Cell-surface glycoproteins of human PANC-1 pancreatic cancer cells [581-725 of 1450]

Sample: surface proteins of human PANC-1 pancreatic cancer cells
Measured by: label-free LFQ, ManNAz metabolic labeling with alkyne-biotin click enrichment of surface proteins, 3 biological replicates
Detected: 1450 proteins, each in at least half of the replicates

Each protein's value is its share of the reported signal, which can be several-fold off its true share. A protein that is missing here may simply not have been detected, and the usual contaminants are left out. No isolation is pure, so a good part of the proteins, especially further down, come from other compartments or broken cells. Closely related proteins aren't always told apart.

{"Symbol": "CNNM2", "Abundance (ppm)": 57, "Seen in": "3/3", "Known location": "cell membrane"}
{"Symbol": "SLCO3A1", "Abundance (ppm)": 57, "Seen in": "3/3", "Known location": "basolateral cell membrane and apical cell membrane"}
{"Symbol": "TMCO1", "Abundance (ppm)": 56, "Seen in": "3/3", "Known location": "endoplasmic reticulum and Golgi"}
{"Symbol": "RNF149", "Abundance (ppm)": 56, "Seen in": "3/3", "Known location": "membrane"}
{"Symbol": "S100A16", "Abundance (ppm)": 56, "Seen in": "3/3", "Known location": "nucleus and nucleolus"}
{"Symbol": "DUSP23", "Abundance (ppm)": 56, "Seen in": "3/3", "Known location": "cytoplasm and cytosol"}
{"Symbol": "OCLN", "Abundance (ppm)": 56, "Seen in": "3/3", "Known location": "cell membrane and cell junction"}
{"Symbol": "NEO1", "Abundance (ppm)": 56, "Seen in": "3/3", "Known location": "cell membrane"}
{"Symbol": "LTN1", "Abundance (ppm)": 56, "Seen in": "3/3", "Known location": "cytoplasm and cytosol"}
{"Symbol": "GPC1", "Abundance (ppm)": 55, "Seen in": "3/3", "Known location": "cell membrane and endosome"}
{"Symbol": "RPS13", "Abundance (ppm)": 55, "Seen in": "3/3", "Known location": "cytoplasm and nucleus"}
{"Symbol": "LPGAT1", "Abundance (ppm)": 55, "Seen in": "3/3", "Known location": "endoplasmic reticulum"}
{"Symbol": "ADGRE2", "Abundance (ppm)": 54, "Seen in": "3/3", "Known location": "cell membrane and cell projection"}
{"Symbol": "F3", "Abundance (ppm)": 54, "Seen in": "3/3", "Known location": "membrane and secreted"}
{"Symbol": "PYCR1", "Abundance (ppm)": 54, "Seen in": "3/3", "Known location": "mitochondrion"}
{"Symbol": "RAB13", "Abundance (ppm)": 54, "Seen in": "3/3", "Known location": "cell membrane and cytoplasmic vesicle membrane"}
{"Symbol": "STAT3", "Abundance (ppm)": 53, "Seen in": "3/3", "Known location": "cytoplasm and nucleus"}
{"Symbol": "TCP1", "Abundance (ppm)": 53, "Seen in": "3/3", "Known location": "cytoplasm and cytosol"}
{"Symbol": "RARS2", "Abundance (ppm)": 53, "Seen in": "3/3", "Known location": "mitochondrion"}
{"Symbol": "LAMB1", "Abundance (ppm)": 53, "Seen in": "3/3", "Known location": "secreted and extracellular space"}
{"Symbol": "TNFRSF10D", "Abundance (ppm)": 53, "Seen in": "3/3", "Known location": "membrane"}
{"Symbol": "DISP1", "Abundance (ppm)": 53, "Seen in": "3/3", "Known location": "membrane"}
{"Symbol": "ORAI1", "Abundance (ppm)": 52, "Seen in": "3/3", "Known location": "cell membrane and basolateral cell membrane"}
{"Symbol": "MUC16", "Abundance (ppm)": 52, "Seen in": "3/3", "Known location": "cell membrane and secreted"}
{"Symbol": "STEAP3", "Abundance (ppm)": 52, "Seen in": "3/3", "Known location": "endosome membrane"}
{"Symbol": "RPL18A", "Abundance (ppm)": 52, "Seen in": "3/3", "Known location": "cytoplasm"}
{"Symbol": "ABHD14B", "Abundance (ppm)": 52, "Seen in": "3/3", "Known location": "cytoplasm and nucleus"}
{"Symbol": "ASS1", "Abundance (ppm)": 52, "Seen in": "3/3", "Known location": "cytoplasm and cytosol"}
{"Symbol": "PPP1R13L", "Abundance (ppm)": 51, "Seen in": "3/3", "Known location": "cytoplasm and nucleus"}
{"Symbol": "S100A11", "Abundance (ppm)": 51, "Seen in": "3/3", "Known location": "cytoplasm and nucleus"}
{"Symbol": "SRP54", "Abundance (ppm)": 51, "Seen in": "3/3", "Known location": "nucleus and cytoplasm"}
{"Symbol": "SEMA4C", "Abundance (ppm)": 51, "Seen in": "3/3", "Known location": "postsynaptic density membrane and cytoplasmic vesicle"}
{"Symbol": "HSPA5", "Abundance (ppm)": 50, "Seen in": "3/3", "Known location": "endoplasmic reticulum and melanosome"}
{"Symbol": "PLPP1", "Abundance (ppm)": 50, "Seen in": "3/3", "Known location": "cell membrane and apical cell membrane"}
{"Symbol": "MUC1", "Abundance (ppm)": 50, "Seen in": "3/3", "Known location": "apical cell membrane and secreted"}
{"Symbol": "TSPO", "Abundance (ppm)": 50, "Seen in": "3/3", "Known location": "mitochondrion"}
{"Symbol": "DSC2", "Abundance (ppm)": 49, "Seen in": "3/3", "Known location": "cell membrane and cell junction"}
{"Symbol": "FAR1", "Abundance (ppm)": 49, "Seen in": "3/3", "Known location": "peroxisome"}
{"Symbol": "FLNB", "Abundance (ppm)": 49, "Seen in": "3/3", "Known location": "cytoplasm and cell cortex"}
{"Symbol": "UMPS", "Abundance (ppm)": 48, "Seen in": "3/3", "Known location": ""}
{"Symbol": "TIMM23", "Abundance (ppm)": 48, "Seen in": "3/3", "Known location": "mitochondrion"}
{"Symbol": "PGK1", "Abundance (ppm)": 48, "Seen in": "3/3", "Known location": "cytoplasm and cytosol"}
{"Symbol": "SELPLG", "Abundance (ppm)": 48, "Seen in": "3/3", "Known location": "membrane"}
{"Symbol": "PDHB", "Abundance (ppm)": 48, "Seen in": "3/3", "Known location": "mitochondrion"}
{"Symbol": "FEN1", "Abundance (ppm)": 48, "Seen in": "3/3", "Known location": "nucleus and nucleolus"}
{"Symbol": "FAT1", "Abundance (ppm)": 48, "Seen in": "3/3", "Known location": "cell membrane and nucleus"}
{"Symbol": "DDX39A/DDX39B", "Abundance (ppm)": 47, "Seen in": "3/3", "Known location": "nucleus and cytoplasm"}
{"Symbol": "CDK2", "Abundance (ppm)": 47, "Seen in": "3/3", "Known location": "cytoplasm and cytoskeleton"}
{"Symbol": "TFB2M", "Abundance (ppm)": 47, "Seen in": "3/3", "Known location": "mitochondrion"}
{"Symbol": "PPA1", "Abundance (ppm)": 47, "Seen in": "3/3", "Known location": "cytoplasm"}
{"Symbol": "TRIM28", "Abundance (ppm)": 47, "Seen in": "3/3", "Known location": "nucleus"}
{"Symbol": "RPS15A", "Abundance (ppm)": 47, "Seen in": "3/3", "Known location": "cytoplasm and nucleus"}
{"Symbol": "TUBB2B/TUBB2A", "Abundance (ppm)": 47, "Seen in": "3/3", "Known location": "cytoplasm and cytoskeleton"}
{"Symbol": "VKORC1", "Abundance (ppm)": 47, "Seen in": "2/3", "Known location": "endoplasmic reticulum"}
{"Symbol": "MTCH1", "Abundance (ppm)": 46, "Seen in": "3/3", "Known location": "mitochondrion"}
{"Symbol": "TSPAN9", "Abundance (ppm)": 46, "Seen in": "3/3", "Known location": "membrane"}
{"Symbol": "MUC13", "Abundance (ppm)": 46, "Seen in": "3/3", "Known location": "cell membrane and apical cell membrane"}
{"Symbol": "PALS2", "Abundance (ppm)": 46, "Seen in": "3/3", "Known location": "membrane"}
{"Symbol": "AGPAT1", "Abundance (ppm)": 46, "Seen in": "3/3", "Known location": "endoplasmic reticulum"}
{"Symbol": "NRP2", "Abundance (ppm)": 45, "Seen in": "3/3", "Known location": "membrane and secreted"}
{"Symbol": "HADHB", "Abundance (ppm)": 45, "Seen in": "3/3", "Known location": "mitochondrion and endoplasmic reticulum"}
{"Symbol": "GOLPH3", "Abundance (ppm)": 45, "Seen in": "3/3", "Known location": "Golgi and mitochondrion"}
{"Symbol": "LGR4", "Abundance (ppm)": 45, "Seen in": "3/3", "Known location": "cell membrane"}
{"Symbol": "ERGIC1", "Abundance (ppm)": 45, "Seen in": "3/3", "Known location": "endoplasmic reticulum and Golgi"}
{"Symbol": "CLDND1", "Abundance (ppm)": 44, "Seen in": "3/3", "Known location": "cell junction and tight junction"}
{"Symbol": "AGK", "Abundance (ppm)": 44, "Seen in": "3/3", "Known location": "mitochondrion"}
{"Symbol": "ECEL1", "Abundance (ppm)": 44, "Seen in": "3/3", "Known location": "membrane"}
{"Symbol": "PRDX6", "Abundance (ppm)": 44, "Seen in": "3/3", "Known location": "cytoplasm and lysosome"}
{"Symbol": "B4GALT1", "Abundance (ppm)": 43, "Seen in": "3/3", "Known location": "Golgi and cell membrane"}
{"Symbol": "FSCN1", "Abundance (ppm)": 43, "Seen in": "3/3", "Known location": "cytoplasm and cytosol"}
{"Symbol": "RPL8", "Abundance (ppm)": 43, "Seen in": "3/3", "Known location": "cytoplasm"}
{"Symbol": "THBD", "Abundance (ppm)": 43, "Seen in": "3/3", "Known location": "membrane"}
{"Symbol": "CSF2RA", "Abundance (ppm)": 43, "Seen in": "3/3", "Known location": "cell membrane and secreted"}
{"Symbol": "EIF3K", "Abundance (ppm)": 43, "Seen in": "3/3", "Known location": "nucleus and cytoplasm"}
{"Symbol": "SLC25A19", "Abundance (ppm)": 43, "Seen in": "3/3", "Known location": "mitochondrion"}
{"Symbol": "RTCB", "Abundance (ppm)": 43, "Seen in": "3/3", "Known location": "nucleus and cytoplasm"}
{"Symbol": "LMO7", "Abundance (ppm)": 43, "Seen in": "3/3", "Known location": ""}
{"Symbol": "LRP5", "Abundance (ppm)": 43, "Seen in": "3/3", "Known location": "membrane and endoplasmic reticulum"}
{"Symbol": "LCLAT1", "Abundance (ppm)": 42, "Seen in": "3/3", "Known location": "endoplasmic reticulum"}
{"Symbol": "MPC2", "Abundance (ppm)": 42, "Seen in": "3/3", "Known location": "mitochondrion"}
{"Symbol": "SLC25A12", "Abundance (ppm)": 42, "Seen in": "3/3", "Known location": "mitochondrion"}
{"Symbol": "CDH2", "Abundance (ppm)": 42, "Seen in": "3/3", "Known location": "cell membrane and sarcolemma"}
{"Symbol": "GARS1", "Abundance (ppm)": 42, "Seen in": "3/3", "Known location": "cytoplasm and cell projection"}
{"Symbol": "ABCG2", "Abundance (ppm)": 41, "Seen in": "3/3", "Known location": "cell membrane and apical cell membrane"}
{"Symbol": "CEPT1", "Abundance (ppm)": 41, "Seen in": "3/3", "Known location": "endoplasmic reticulum and nucleus"}
{"Symbol": "SPINT2", "Abundance (ppm)": 41, "Seen in": "3/3", "Known location": "cell membrane and cytoplasm"}
{"Symbol": "PTPN1", "Abundance (ppm)": 41, "Seen in": "3/3", "Known location": "endoplasmic reticulum"}
{"Symbol": "TMEM177", "Abundance (ppm)": 40, "Seen in": "3/3", "Known location": "mitochondrion"}
{"Symbol": "UBE3C", "Abundance (ppm)": 40, "Seen in": "3/3", "Known location": ""}
{"Symbol": "EHD1", "Abundance (ppm)": 40, "Seen in": "3/3", "Known location": "recycling endosome membrane and early endosome membrane"}
{"Symbol": "LRRC4B", "Abundance (ppm)": 40, "Seen in": "3/3", "Known location": "membrane and presynaptic cell membrane"}
{"Symbol": "BTN3A2", "Abundance (ppm)": 40, "Seen in": "3/3", "Known location": "cell membrane"}
{"Symbol": "TNFSF9", "Abundance (ppm)": 40, "Seen in": "3/3", "Known location": "membrane"}
{"Symbol": "DNAAF5", "Abundance (ppm)": 40, "Seen in": "3/3", "Known location": "cytoplasm and dynein axonemal particle"}
{"Symbol": "STRA6", "Abundance (ppm)": 40, "Seen in": "3/3", "Known location": "cell membrane"}
{"Symbol": "HUWE1", "Abundance (ppm)": 40, "Seen in": "3/3", "Known location": "cytoplasm and nucleus"}
{"Symbol": "RAP1A/RAP1B/RAP1BL", "Abundance (ppm)": 40, "Seen in": "3/3", "Known location": "cell membrane and cytoplasm"}
{"Symbol": "GNA13", "Abundance (ppm)": 40, "Seen in": "3/3", "Known location": "cell membrane and melanosome"}
{"Symbol": "RER1", "Abundance (ppm)": 39, "Seen in": "3/3", "Known location": "Golgi"}
{"Symbol": "TAMM41", "Abundance (ppm)": 39, "Seen in": "3/3", "Known location": "mitochondrion"}
{"Symbol": "GPR108", "Abundance (ppm)": 39, "Seen in": "3/3", "Known location": "Golgi"}
{"Symbol": "ARL1", "Abundance (ppm)": 39, "Seen in": "3/3", "Known location": "Golgi and membrane"}
{"Symbol": "PRSS23", "Abundance (ppm)": 39, "Seen in": "3/3", "Known location": "secreted"}
{"Symbol": "LRRC8C", "Abundance (ppm)": 39, "Seen in": "3/3", "Known location": "cell membrane and endoplasmic reticulum"}
{"Symbol": "FIBCD1", "Abundance (ppm)": 39, "Seen in": "3/3", "Known location": "membrane"}
{"Symbol": "NSUN2", "Abundance (ppm)": 39, "Seen in": "3/3", "Known location": "nucleus and nucleolus"}
{"Symbol": "TNFRSF21", "Abundance (ppm)": 39, "Seen in": "3/3", "Known location": "cell membrane"}
{"Symbol": "TUBB4A", "Abundance (ppm)": 39, "Seen in": "3/3", "Known location": "cytoplasm and cytoskeleton"}
{"Symbol": "HSP90AB2P", "Abundance (ppm)": 39, "Seen in": "3/3", "Known location": "cytoplasm"}
{"Symbol": "NDRG1", "Abundance (ppm)": 39, "Seen in": "3/3", "Known location": "cytoplasm and cytosol"}
{"Symbol": "EARS2", "Abundance (ppm)": 38, "Seen in": "3/3", "Known location": "mitochondrion"}
{"Symbol": "GIGYF2", "Abundance (ppm)": 38, "Seen in": "3/3", "Known location": ""}
{"Symbol": "GBF1", "Abundance (ppm)": 38, "Seen in": "3/3", "Known location": "Golgi and endoplasmic reticulum"}
{"Symbol": "PDHA1", "Abundance (ppm)": 38, "Seen in": "3/3", "Known location": "mitochondrion"}
{"Symbol": "SERBP1", "Abundance (ppm)": 38, "Seen in": "3/3", "Known location": "cytoplasm and nucleus"}
{"Symbol": "TBRG4", "Abundance (ppm)": 37, "Seen in": "3/3", "Known location": "mitochondrion"}
{"Symbol": "ABCD1", "Abundance (ppm)": 37, "Seen in": "3/3", "Known location": "peroxisome and mitochondrion"}
{"Symbol": "DNM2", "Abundance (ppm)": 37, "Seen in": "3/3", "Known location": "cytoplasm and cytoskeleton"}
{"Symbol": "LMBRD2", "Abundance (ppm)": 37, "Seen in": "3/3", "Known location": "cell membrane"}
{"Symbol": "RPL5", "Abundance (ppm)": 37, "Seen in": "3/3", "Known location": "cytoplasm and nucleus"}
{"Symbol": "RPL31", "Abundance (ppm)": 36, "Seen in": "3/3", "Known location": "cytoplasm"}
{"Symbol": "FAF2", "Abundance (ppm)": 36, "Seen in": "3/3", "Known location": "cytoplasm and lipid droplet"}
{"Symbol": "SLC35B2", "Abundance (ppm)": 36, "Seen in": "3/3", "Known location": "Golgi"}
{"Symbol": "DDX11L8", "Abundance (ppm)": 36, "Seen in": "3/3", "Known location": "nucleus and nucleolus"}
{"Symbol": "CYC1", "Abundance (ppm)": 36, "Seen in": "3/3", "Known location": "mitochondrion"}
{"Symbol": "VDAC3", "Abundance (ppm)": 36, "Seen in": "3/3", "Known location": "mitochondrion and membrane"}
{"Symbol": "PUM1", "Abundance (ppm)": 36, "Seen in": "3/3", "Known location": "cytoplasm and p-body"}
{"Symbol": "ALG6", "Abundance (ppm)": 36, "Seen in": "3/3", "Known location": "endoplasmic reticulum"}
{"Symbol": "HSPB1", "Abundance (ppm)": 35, "Seen in": "3/3", "Known location": "cytoplasm and nucleus"}
{"Symbol": "PGP", "Abundance (ppm)": 35, "Seen in": "3/3", "Known location": ""}
{"Symbol": "NPM1", "Abundance (ppm)": 35, "Seen in": "3/3", "Known location": "nucleus and nucleolus"}
{"Symbol": "LPAR1", "Abundance (ppm)": 35, "Seen in": "3/3", "Known location": "cell surface and cell membrane"}
{"Symbol": "PYCR2", "Abundance (ppm)": 35, "Seen in": "3/3", "Known location": "cytoplasm and mitochondrion"}
{"Symbol": "FASTKD5", "Abundance (ppm)": 35, "Seen in": "3/3", "Known location": "mitochondrion"}
{"Symbol": "PGM3", "Abundance (ppm)": 35, "Seen in": "3/3", "Known location": ""}
{"Symbol": "TMEM126A", "Abundance (ppm)": 35, "Seen in": "3/3", "Known location": "mitochondrion"}
{"Symbol": "ADSL", "Abundance (ppm)": 35, "Seen in": "3/3", "Known location": ""}
{"Symbol": "ADCY9", "Abundance (ppm)": 34, "Seen in": "3/3", "Known location": "cell membrane"}
{"Symbol": "SLC25A17", "Abundance (ppm)": 34, "Seen in": "3/3", "Known location": "cytoplasm and peroxisome"}
{"Symbol": "RPL7", "Abundance (ppm)": 34, "Seen in": "3/3", "Known location": "cytoplasm"}
{"Symbol": "ADGRL1", "Abundance (ppm)": 34, "Seen in": "3/3", "Known location": "cell membrane and cell projection"}
{"Symbol": "SLC25A32", "Abundance (ppm)": 34, "Seen in": "3/3", "Known location": "mitochondrion"}
{"Symbol": "CANX", "Abundance (ppm)": 34, "Seen in": "3/3", "Known location": "endoplasmic reticulum and mitochondrion"}
{"Symbol": "EVI2B", "Abundance (ppm)": 34, "Seen in": "3/3", "Known location": "membrane"}
{"Symbol": "RPL13A", "Abundance (ppm)": 33, "Seen in": "3/3", "Known location": "cytoplasm"}